Title: Acinetobacter baumannii Chromosome partition protein Smc (smc)

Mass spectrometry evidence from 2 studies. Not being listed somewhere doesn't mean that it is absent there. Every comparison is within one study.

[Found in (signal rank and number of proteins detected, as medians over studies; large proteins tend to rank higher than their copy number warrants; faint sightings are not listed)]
* cultured cells  no. 970 of 2300 (1 study)

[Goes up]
* membrane fractions of Acinetobacter baumannii AB5075 grown in LB; surA skp degP triple knockout vs wild type: quantified only in triple knockout (n=3)

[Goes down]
* Acinetobacter baumannii ATCC 19606 cells; xanthocillin X-resistant mutants vs wild type: 1.6× (n=4)